Ixodes ricinus V5HZT0 (Putative 60s acidic ribosomal protein p1)

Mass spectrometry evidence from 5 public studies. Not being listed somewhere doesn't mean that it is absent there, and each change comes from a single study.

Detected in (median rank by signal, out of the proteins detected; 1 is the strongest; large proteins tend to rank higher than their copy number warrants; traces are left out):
- midgut  rank 46 of 430 (3 studies, 21 to 110)
- eggs  rank 49 of 210 (1 study)
- hemocytes  rank 89 of 220 (1 study)

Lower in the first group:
- arginine kinase RNAi knockdown vs GFP control RNAi — egg clutches of Ixodes ricinus females — 3.6x (n=3)
- blood feeding vs serum feeding — midgut of Ixodes ricinus nymphs — quantified only in serum-fed (n=3)